Title: EGM_20493, Large ribosomal subunit protein uL11, Macaca fascicularis

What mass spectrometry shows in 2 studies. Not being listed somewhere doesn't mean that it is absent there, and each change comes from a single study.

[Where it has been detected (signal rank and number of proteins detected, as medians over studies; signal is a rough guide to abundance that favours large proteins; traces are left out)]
liver [no. 360 of 4300 (1 study)]
cerebral cortex [no. 990 of 5300 (1 study)]
spinal cord [no. 1200 of 5200 (1 study)]